Pseudomonas aeruginosa PA14_00480 DUF1161 domain-containing protein

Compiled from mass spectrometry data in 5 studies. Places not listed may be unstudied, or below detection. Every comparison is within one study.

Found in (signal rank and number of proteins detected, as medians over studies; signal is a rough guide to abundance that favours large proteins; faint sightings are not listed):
cultured cells  no. 1200 of 2600 (4 studies, 270 to 1600)
pellicle biofilm  no. 1100 of 1800 (1 study)

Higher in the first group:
Pseudomonas aeruginosa PA14 liquid cultures | 6 h vs 1 h of growth | 2.2-fold (n=4)
Pseudomonas aeruginosa PA14 liquid cultures | 10 h vs 1 h of growth | 3-fold (n=4)

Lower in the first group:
Pseudomonas aeruginosa UCBPP-PA14 cells in MOPS minimal medium | nutrient-replete growth vs 48 h nitrogen starvation | 5.1-fold (n=4)